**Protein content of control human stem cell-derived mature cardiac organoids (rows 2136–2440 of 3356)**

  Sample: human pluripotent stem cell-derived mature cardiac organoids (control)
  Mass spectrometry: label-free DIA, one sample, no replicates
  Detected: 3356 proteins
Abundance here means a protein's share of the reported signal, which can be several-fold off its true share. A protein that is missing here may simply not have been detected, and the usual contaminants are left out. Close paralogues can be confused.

FAF2 (FAS-associated factor 2): 34 ppm; FDFT1 (Squalene synthase): 34 ppm; CTBP2 (C-terminal-binding protein 2): 34 ppm; TSN (Translin): 34 ppm; RTCA (RNA 3'-terminal phosphate cyclase): 34 ppm; DDX39A (ATP-dependent RNA helicase DDX39A): 34 ppm; CMPK1 (UMP-CMP kinase): 34 ppm; CSNK1A1 (Casein kinase I isoform alpha): 34 ppm; UFM1 (Ubiquitin-fold modifier 1): 34 ppm; SRPRA (Signal recognition particle receptor subunit alpha): 34 ppm; DNAJC13 (DnaJ homolog subfamily C member 13): 34 ppm; TIMM10 (Mitochondrial import inner membrane translocase subunit Tim10): 34 ppm; CORIN (Atrial natriuretic peptide-converting enzyme): 34 ppm; DTYMK (Thymidylate kinase): 34 ppm; TM9SF4 (Transmembrane 9 superfamily member 4): 34 ppm; AAAS (Aladin): 34 ppm; GPAA1 (GPI-anchor transamidase component GPAA1): 34 ppm; CSRP1 (Cysteine and glycine-rich protein 1): 34 ppm; TUBGCP2 (Gamma-tubulin complex component 2): 34 ppm; RAB4A (Ras-related protein Rab-4A): 34 ppm.
UBE2D3/UBE2D2 (Ubiquitin-conjugating enzyme E2 D3): 34 ppm; SDF2 (Stromal cell-derived factor 2): 34 ppm; COL5A1 (Collagen alpha-1(V) chain): 34 ppm; ARL8A (ADP-ribosylation factor-like protein 8A): 34 ppm; RSU1 (Ras suppressor protein 1): 34 ppm; CCDC134 (Coiled-coil domain-containing protein 134): 34 ppm; CSTF3 (Cleavage stimulation factor subunit 3): 33 ppm; COPS8 (COP9 signalosome complex subunit 8): 33 ppm; ADSS1 (Adenylosuccinate synthetase isozyme 1): 33 ppm; RETREG3 (Reticulophagy regulator 3): 33 ppm; MARCKS (Myristoylated alanine-rich C-kinase substrate): 33 ppm; POLD1 (DNA polymerase delta catalytic subunit): 33 ppm; PPP2R5D (Serine/threonine-protein phosphatase 2A 56 kDa regulatory subunit delta isoform): 33 ppm; KRR1 (KRR1 small subunit processome component homolog): 33 ppm; NUP133 (Nuclear pore complex protein Nup133): 33 ppm; FOXRED1 (FAD-dependent oxidoreductase domain-containing protein 1): 33 ppm; PYM1 (Partner of Y14 and mago): 33 ppm; COPG2 (Coatomer subunit gamma-2): 33 ppm; SNAPIN (SNARE-associated protein Snapin): 33 ppm; VTA1 (Vacuolar protein sorting-associated protein VTA1 homolog): 33 ppm.
PIN1 (Peptidyl-prolyl cis-trans isomerase NIMA-interacting 1): 33 ppm; MYLK3 (Myosin light chain kinase 3): 33 ppm; MIA3 (Transport and Golgi organization protein 1 homolog): 33 ppm; POLDIP3 (Polymerase delta-interacting protein 3): 33 ppm; RRBP1 (Ribosome-binding protein 1): 33 ppm; NIT1 (Deaminated glutathione amidase): 33 ppm; FYTTD1 (UAP56-interacting factor): 33 ppm; DDX23 (Probable ATP-dependent RNA helicase DDX23): 33 ppm; CRK (Adapter molecule crk): 33 ppm; SMC1A (Structural maintenance of chromosomes protein 1A): 33 ppm; RAD50 (DNA repair protein RAD50): 33 ppm; TRAM1 (Translocating chain-associated membrane protein 1): 33 ppm; SELENOF (Selenoprotein F): 33 ppm; SLC12A4 (Solute carrier family 12 member 4): 33 ppm; S100A9 (Protein S100-A9): 33 ppm; EMC7 (Endoplasmic reticulum membrane protein complex subunit 7): 32 ppm; IKBIP (Inhibitor of nuclear factor kappa-B kinase-interacting protein): 32 ppm; IDE (Insulin-degrading enzyme): 32 ppm; EMC3 (ER membrane protein complex subunit 3): 32 ppm; MKKS (Alternative protein MKKS): 32 ppm.
NIPSNAP3B (Protein NipSnap homolog 3B): 32 ppm; LPP (Lipoma-preferred partner): 32 ppm; MTREX (Exosome RNA helicase MTR4): 32 ppm; COPS3 (COP9 signalosome complex subunit 3): 32 ppm; LRPAP1 (Alpha-2-macroglobulin receptor-associated protein): 32 ppm; NLN (Neurolysin, mitochondrial): 32 ppm; SEC23IP (SEC23-interacting protein): 32 ppm; PTGFRN (Prostaglandin F2 receptor negative regulator): 32 ppm; CCDC167 (Coiled-coil domain-containing protein 167): 32 ppm; TBCA (Tubulin-specific chaperone A): 32 ppm; WFS1 (Wolframin): 32 ppm; TMEM201 (Transmembrane protein 201): 32 ppm; NAMPT (Nicotinamide phosphoribosyltransferase): 32 ppm; EXOC6B (Exocyst complex component 6B): 32 ppm; HGS (Hepatocyte growth factor-regulated tyrosine kinase substrate): 32 ppm; MRPL18 (Large ribosomal subunit protein uL18m): 31 ppm; NUDC (Nuclear migration protein nudC): 31 ppm; CTPS1 (CTP synthase 1): 31 ppm; SF3B4 (Splicing factor 3B subunit 4): 31 ppm; MYG1 (MYG1 exonuclease): 31 ppm.
L2HGDH (L-2-hydroxyglutarate dehydrogenase, mitochondrial): 31 ppm; PIGS (GPI-anchor transamidase component PIGS): 31 ppm; SFXN3 (Sideroflexin-3): 31 ppm; GCAT (2-amino-3-ketobutyrate coenzyme A ligase, mitochondrial): 31 ppm; CIAO1 (Probable cytosolic iron-sulfur protein assembly protein CIAO1): 31 ppm; MAP2K4 (Dual specificity mitogen-activated protein kinase kinase 4): 31 ppm; EXOC8 (Exocyst complex component 8): 31 ppm; MAP2K2 (Dual specificity mitogen-activated protein kinase kinase 2): 31 ppm; THEM6 (Protein THEM6): 31 ppm; CACNA2D2 (Voltage-dependent calcium channel subunit alpha-2/delta-2): 31 ppm; CBR1 (Carbonyl reductase [NADPH] 1): 31 ppm; NRP1 (Neuropilin-1): 31 ppm; DCTN3 (Dynactin subunit 3): 31 ppm; ACSL4 (Long-chain-fatty-acid--CoA ligase 4): 31 ppm; SH3GL1 (Endophilin-A2): 31 ppm; ATPAF1 (ATP synthase mitochondrial F1 complex assembly factor 1): 31 ppm; HARS2 (Histidine--tRNA ligase, mitochondrial): 31 ppm; TIPRL (TIP41-like protein): 31 ppm; TPD52L2 (Tumor protein D54): 31 ppm; MYO18B (Unconventional myosin-XVIIIb): 31 ppm.
ITGA2 (Integrin alpha-2): 31 ppm; PHKB (Phosphorylase b kinase regulatory subunit beta): 31 ppm; CPSF3 (Cleavage and polyadenylation specificity factor subunit 3): 31 ppm; SRPX2 (Sushi repeat-containing protein SRPX2): 31 ppm; LRRC40 (Leucine-rich repeat-containing protein 40): 31 ppm; GMPPB (Mannose-1-phosphate guanylyltransferase catalytic subunit beta): 30 ppm; DSC2 (Desmocollin-2): 30 ppm; UBAP2L (Ubiquitin-associated protein 2-like): 30 ppm; ABCE1 (ATP-binding cassette sub-family E member 1): 30 ppm; UCHL3 (Ubiquitin carboxyl-terminal hydrolase isozyme L3): 30 ppm; TAGLN2 (Transgelin-2): 30 ppm; VPS29 (Vacuolar protein sorting-associated protein 29): 30 ppm; ACSS3 (Acyl-CoA synthetase short-chain family member 3, mitochondrial): 30 ppm; GATA4 (Transcription factor GATA-4): 30 ppm; EHHADH (Peroxisomal bifunctional enzyme): 30 ppm; GALC (Galactocerebrosidase): 30 ppm; NADK2 (NAD kinase 2, mitochondrial): 30 ppm; NELFB (Negative elongation factor B): 30 ppm; DPP4 (Dipeptidyl peptidase 4): 30 ppm; CUL3 (Cullin-3): 30 ppm.
AZGP1 (Zinc-alpha-2-glycoprotein): 30 ppm; RHEB (GTP-binding protein Rheb): 30 ppm; PRPSAP2 (Phosphoribosyl pyrophosphate synthase-associated protein 2): 30 ppm; EIF4B (Eukaryotic translation initiation factor 4B): 30 ppm; DPY19L1 (Protein C-mannosyl-transferase DPY19L1): 30 ppm; COPZ1 (Coatomer subunit zeta-1): 30 ppm; PC (Pyruvate carboxylase, mitochondrial): 30 ppm; PDAP1 (28 kDa heat- and acid-stable phosphoprotein): 30 ppm; TRNT1 (CCA tRNA nucleotidyltransferase 1, mitochondrial): 30 ppm; AP1G1 (AP-1 complex subunit gamma-1): 30 ppm; ITGB1BP2 (Integrin beta-1-binding protein 2): 29 ppm; AGPAT1 (1-acyl-sn-glycerol-3-phosphate acyltransferase alpha): 29 ppm; GSS (Glutathione synthetase): 29 ppm; IQGAP1 (Ras GTPase-activating-like protein IQGAP1): 29 ppm; GSTA2 (Glutathione S-transferase A2): 29 ppm; UBA2 (SUMO-activating enzyme subunit 2): 29 ppm; PPIH (Peptidyl-prolyl cis-trans isomerase H): 29 ppm; PDCD4 (Programmed cell death protein 4): 29 ppm; AOX1 (Aldehyde oxidase): 29 ppm; NTMT1 (N-terminal Xaa-Pro-Lys N-methyltransferase 1): 29 ppm.
SIRT5 (NAD-dependent protein deacylase sirtuin-5, mitochondrial): 29 ppm; GOLGA7 (Golgin subfamily A member 7): 29 ppm; LPL (Lipoprotein lipase): 29 ppm; KPNA4 (Importin subunit alpha-3): 29 ppm; PDS5A (Sister chromatid cohesion protein PDS5 homolog A): 29 ppm; DDX3Y (ATP-dependent RNA helicase DDX3Y): 29 ppm; CORO1B (Coronin-1B): 29 ppm; PLAA (Phospholipase A-2-activating protein): 29 ppm; CPSF1 (Cleavage and polyadenylation specificity factor subunit 1): 29 ppm; PFDN5 (Prefoldin subunit 5): 29 ppm; RBM12 (RNA-binding protein 12): 29 ppm; BUD31 (Protein BUD31 homolog): 29 ppm; MTIF2 (Translation initiation factor IF-2, mitochondrial): 29 ppm; DENR (Density-regulated protein): 29 ppm; CSNK2A2 (Casein kinase II subunit alpha'): 29 ppm; STK24 (Serine/threonine-protein kinase 24): 29 ppm; RUSF1 (RUS family member 1): 29 ppm; ZC3H15 (Zinc finger CCCH domain-containing protein 15): 29 ppm; TRIM54 (Tripartite motif-containing protein 54): 29 ppm; ZFR (Zinc finger RNA-binding protein): 29 ppm.
NPEPL1 (Probable aminopeptidase NPEPL1): 28 ppm; OXA1L (Mitochondrial inner membrane protein OXA1L): 28 ppm; ELP3 (Elongator complex protein 3): 28 ppm; OAT (Ornithine aminotransferase, mitochondrial): 28 ppm; CRELD1 (Protein disulfide isomerase CRELD1): 28 ppm; SELENBP1 (Methanethiol oxidase): 28 ppm; BABAM2 (BRISC and BRCA1-A complex member 2): 28 ppm; PPP3CA (Protein phosphatase 3 catalytic subunit alpha): 28 ppm; COPS2 (COP9 signalosome complex subunit 2): 28 ppm; SF3B5 (Splicing factor 3B subunit 5): 28 ppm; DHRS1 (Dehydrogenase/reductase SDR family member 1): 28 ppm; STAM (Signal transducing adapter molecule 1): 28 ppm; DNAJB1 (DnaJ homolog subfamily B member 1): 28 ppm; PRRC2C (Protein PRRC2C): 28 ppm; ATL2 (Atlastin-2): 28 ppm; STRN3 (Striatin-3): 28 ppm; PAM (Peptidyl-glycine alpha-amidating monooxygenase): 28 ppm; TMLHE (Trimethyllysine dioxygenase, mitochondrial): 28 ppm; COQ3 (Ubiquinone biosynthesis O-methyltransferase, mitochondrial): 28 ppm; LRRFIP1 (Leucine-rich repeat flightless-interacting protein 1): 28 ppm.
NUDT6 (Nucleoside diphosphate-linked moiety X motif 6): 28 ppm; LSM6 (U6 snRNA-associated Sm-like protein LSm6): 28 ppm; NAGLU (Alpha-N-acetylglucosaminidase): 28 ppm; SGPL1 (Sphingosine-1-phosphate lyase 1): 28 ppm; AMPD2 (AMP deaminase 2): 28 ppm; TBC1D13 (TBC1 domain family member 13): 28 ppm; RMDN3 (Regulator of microtubule dynamics protein 3): 27 ppm; STYXL2 (Serine/threonine/tyrosine-interacting-like protein 2): 27 ppm; TIMM29 (Mitochondrial import inner membrane translocase subunit Tim29): 27 ppm; EIF3H (Eukaryotic translation initiation factor 3 subunit H): 27 ppm; LBR (Delta(14)-sterol reductase LBR): 27 ppm; THYN1 (Thymocyte nuclear protein 1): 27 ppm; UBA6 (Ubiquitin-like modifier-activating enzyme 6): 27 ppm; PGLS (6-phosphogluconolactonase): 27 ppm; ERLIN1 (Erlin-1): 27 ppm; SEC62 (Translocation protein SEC62): 27 ppm; PPP1R12C (Protein phosphatase 1 regulatory subunit 12C): 27 ppm; PFAS (Phosphoribosylformylglycinamidine synthase): 27 ppm; MPI (Mannose-6-phosphate isomerase): 27 ppm; HMGN1 (Non-histone chromosomal protein HMG-14): 27 ppm.
EXOSC6 (Exosome complex component MTR3): 27 ppm; SRRM1 (Serine/arginine repetitive matrix protein 1): 27 ppm; OVCA2 (Esterase OVCA2): 27 ppm; TTLL12 (Tubulin--tyrosine ligase-like protein 12): 27 ppm; ECE1 (Endothelin-converting enzyme 1): 27 ppm; SNX5 (Sorting nexin-5): 27 ppm; RER1 (Protein RER1): 27 ppm; USP47 (Ubiquitin carboxyl-terminal hydrolase 47): 27 ppm; MARCKSL1 (MARCKS-related protein): 27 ppm; PROB1 (Proline-rich basic protein 1): 27 ppm; EPHX1 (Epoxide hydrolase 1): 27 ppm; CLASP1 (CLIP-associating protein 1): 27 ppm; CAPG (Macrophage-capping protein): 27 ppm; SKIC3 (Superkiller complex protein 3): 27 ppm; TKFC (Triokinase/FMN cyclase): 27 ppm; TXNRD1 (Thioredoxin reductase 1, cytoplasmic): 27 ppm; MRPS33 (Small ribosomal subunit protein mS33): 27 ppm; AP3D1 (AP-3 complex subunit delta-1): 27 ppm; SLC12A7 (Solute carrier family 12 member 7): 27 ppm; MRPL48 (Large ribosomal subunit protein mL48): 26 ppm.
LOXL2 (Lysyl oxidase homolog 2): 26 ppm; NIBAN1 (Protein Niban 1): 26 ppm; PTK7 (Inactive tyrosine-protein kinase 7): 26 ppm; ADK (Adenosine kinase): 26 ppm; PYROXD2 (Pyridine nucleotide-disulfide oxidoreductase domain-containing protein 2): 26 ppm; EMC10 (ER membrane protein complex subunit 10): 26 ppm; ATP6AP1 (V-type proton ATPase subunit S1): 26 ppm; ADNP (Activity-dependent neuroprotector homeobox protein): 26 ppm; DNMT1 (DNA (cytosine-5)-methyltransferase 1): 26 ppm; HIP1 (Huntingtin-interacting protein 1): 26 ppm; VWA8 (von Willebrand factor A domain-containing protein 8): 26 ppm; AP1M1 (AP-1 complex subunit mu-1): 26 ppm; GOLGA2 (Golgin subfamily A member 2): 26 ppm; NAPG (Gamma-soluble NSF attachment protein): 26 ppm; ITCH (E3 ubiquitin-protein ligase Itchy homolog): 26 ppm; TSG101 (Tumor susceptibility gene 101 protein): 26 ppm; NUP88 (Nuclear pore complex protein Nup88): 26 ppm; PRKAG2 (5'-AMP-activated protein kinase subunit gamma-2): 26 ppm; ZRANB2 (Zinc finger Ran-binding domain-containing protein 2): 26 ppm; UBAC1 (Ubiquitin-associated domain-containing protein 1): 26 ppm.
NUP58 (Nucleoporin p58/p45): 26 ppm; SNAP23 (Synaptosomal-associated protein 23): 26 ppm; TMEM30A (Cell cycle control protein 50A): 26 ppm; SLC25A46 (Mitochondrial outer membrane protein SLC25A46): 26 ppm; UACA (Uveal autoantigen with coiled-coil domains and ankyrin repeats): 26 ppm; PLPBP (Pyridoxal phosphate homeostasis protein): 26 ppm; DPYS (Dihydropyrimidinase): 26 ppm; MRPS18C (Small ribosomal subunit protein bS18m): 26 ppm; TOP2A (DNA topoisomerase 2-alpha): 26 ppm; JMJD6 (Bifunctional arginine demethylase and lysyl-hydroxylase JMJD6): 26 ppm; GTPBP4 (GTP-binding protein 4): 26 ppm; MYH14 (Myosin-14): 26 ppm; FMOD (Fibromodulin): 26 ppm; ARID1A (AT-rich interactive domain-containing protein 1A): 26 ppm; LARS2 (Leucine--tRNA ligase, mitochondrial): 25 ppm; SUGT1 (Protein SGT1 homolog): 25 ppm; ITGA3 (Integrin alpha-3): 25 ppm; PDE12 (2',5'-phosphodiesterase 12): 25 ppm; SMCHD1 (Structural maintenance of chromosomes flexible hinge domain-containing protein 1): 25 ppm; CSK (Tyrosine-protein kinase CSK): 25 ppm.
GOLIM4 (Golgi integral membrane protein 4): 25 ppm; EPCAM (Epithelial cell adhesion molecule): 25 ppm; MRPL41 (Large ribosomal subunit protein mL41): 25 ppm; BCKDK (Branched-chain alpha-ketoacid dehydrogenase kinase): 25 ppm; LMF2 (Lipase maturation factor 2): 25 ppm; NLRX1 (NLR family member X1): 25 ppm; LLGL1 (Lethal(2) giant larvae protein homolog 1): 25 ppm; TBL2 (Transducin beta-like protein 2): 25 ppm; MEAK7 (MTOR-associated protein MEAK7): 25 ppm; SEC63 (Translocation protein SEC63 homolog): 25 ppm; SPTLC1 (Serine palmitoyltransferase 1): 25 ppm; DRG2 (Developmentally-regulated GTP-binding protein 2): 25 ppm; TIMM21 (Mitochondrial import inner membrane translocase subunit Tim21): 25 ppm; SLC39A14 (Metal cation symporter ZIP14): 25 ppm; CYFIP2 (Cytoplasmic FMR1-interacting protein 2): 25 ppm; LAMTOR2 (Ragulator complex protein LAMTOR2): 25 ppm; SLC20A2 (Sodium-dependent phosphate transporter 2): 25 ppm; LRP1 (Prolow-density lipoprotein receptor-related protein 1): 25 ppm; STXBP3 (Syntaxin-binding protein 3): 25 ppm; MYO1B (Unconventional myosin-Ib): 25 ppm.
TINAGL1 (Tubulointerstitial nephritis antigen-like): 25 ppm; RDH11 (Retinol dehydrogenase 11): 25 ppm; PICALM (Phosphatidylinositol-binding clathrin assembly protein): 25 ppm; EIF2B4 (Translation initiation factor eIF2B subunit delta): 25 ppm; ABHD16A (Phosphatidylserine lipase ABHD16A): 25 ppm; UBE3A (Ubiquitin-protein ligase E3A): 25 ppm; BZW1 (eIF5-mimic protein 2): 24 ppm; NRBP1 (Nuclear receptor-binding protein): 24 ppm; LCLAT1 (Lysocardiolipin acyltransferase 1): 24 ppm; RRAGC (Ras-related GTP-binding protein C): 24 ppm; CDV3 (Protein CDV3 homolog): 24 ppm; GALE (UDP-glucose 4-epimerase): 24 ppm; ADRM1 (Proteasomal ubiquitin receptor ADRM1): 24 ppm; SKIC2 (Superkiller complex protein 2): 24 ppm; DDX50 (ATP-dependent RNA helicase DDX50): 24 ppm; RBM26 (RNA-binding protein 26): 24 ppm; NEK9 (Serine/threonine-protein kinase Nek9): 24 ppm; ALAD (Delta-aminolevulinic acid dehydratase): 24 ppm; CASZ1 (Zinc finger protein castor homolog 1): 24 ppm; GABARAPL2 (Gamma-aminobutyric acid receptor-associated protein-like 2): 24 ppm.
THNSL1 (Threonine synthase-like 1): 24 ppm; SQSTM1 (Sequestosome-1): 24 ppm; MYBBP1A (Myb-binding protein 1A): 24 ppm; EARS2 (Nondiscriminating glutamyl-tRNA synthetase EARS2, mitochondrial): 24 ppm; SYNPO (Synaptopodin): 24 ppm.